== Amino acids in EDTA plasma of women without endometriosis sampled before laparoscopy ==

Blood was drawn into EDTA tubes before anaesthesia from women undergoing laparoscopy for ovarian cysts, pelvic pain or infertility in whom no endometriosis was seen. None had taken hormonal therapy in the preceding three months. Amino acids were measured by targeted LC-MS/MS against internal standards.

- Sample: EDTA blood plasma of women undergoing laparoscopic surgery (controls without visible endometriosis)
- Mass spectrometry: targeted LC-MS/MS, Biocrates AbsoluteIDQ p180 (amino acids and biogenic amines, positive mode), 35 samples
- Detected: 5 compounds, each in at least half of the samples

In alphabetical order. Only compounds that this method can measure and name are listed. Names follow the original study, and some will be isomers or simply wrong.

- Phenylalanine
- Proline
- Tryptophan
- Tyrosine
- Valine

This is a preselected set of five amino acids rather than the full panel, and the entries are not ranked by concentration.